PWP2 PWP2 small subunit processome component in Sus scrofa [A0A481CKZ1]

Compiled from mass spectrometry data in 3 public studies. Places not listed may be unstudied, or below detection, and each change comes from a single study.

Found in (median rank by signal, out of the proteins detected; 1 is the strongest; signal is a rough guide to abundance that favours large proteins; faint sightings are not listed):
• granulosa cells [#1400 of 3100 (1 study)]
• pancreatic ductal organoids [#2600 of 8300 (1 study)]
• pancreas [#3200 of 6000 (1 study)]